== TGGT1_312270 (rhoptry protein ROP13), Toxoplasma gondii ==

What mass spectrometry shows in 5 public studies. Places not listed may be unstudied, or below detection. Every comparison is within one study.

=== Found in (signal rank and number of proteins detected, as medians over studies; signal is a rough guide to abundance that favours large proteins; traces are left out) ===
- tachyzoites | rank 440 of 4400 (3 studies, 310 to 540)
- cultured cells | rank 600 of 2600 (1 study)

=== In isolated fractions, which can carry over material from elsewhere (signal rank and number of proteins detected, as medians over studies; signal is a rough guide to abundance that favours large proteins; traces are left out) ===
- tachyzoites, cytoskeleton | rank 98 of 980 (1 study)

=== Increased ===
- Toxoplasma gondii GT1 tachyzoites purified from infected human foreskin fibroblast cultures | iron depletion (deferoxamine) vs control | 1.7x (n=3)